# Drosophila melanogaster CG8478 (CG8478, isoform B) [Q961C3]

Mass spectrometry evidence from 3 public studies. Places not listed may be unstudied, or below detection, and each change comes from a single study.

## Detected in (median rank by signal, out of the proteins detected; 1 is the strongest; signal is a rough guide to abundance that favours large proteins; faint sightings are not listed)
S2R+ cells — rank 2700 of 4300 (1 study)

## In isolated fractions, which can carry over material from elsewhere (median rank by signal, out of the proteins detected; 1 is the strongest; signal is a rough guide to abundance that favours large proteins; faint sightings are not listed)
embryo, nucleus — rank 980 of 3600 (1 study)
S2 cells, lipid droplets — rank 1100 of 4100 (1 study)

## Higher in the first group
Fl(2)d knockdown vs lacZ control knockdown — Drosophila S2R+ cells — 2× (n=4)